Arabidopsis thaliana At4g31860 Probable protein phosphatase 2C 60

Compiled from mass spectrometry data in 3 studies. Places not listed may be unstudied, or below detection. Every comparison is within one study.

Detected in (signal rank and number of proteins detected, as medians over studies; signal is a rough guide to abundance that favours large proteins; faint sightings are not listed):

- seed — no. 1900 of 7800 (1 study)
- dry seed — no. 1700 of 2800 (1 study)
- cell suspension culture — no. 3100 of 4800 (1 study)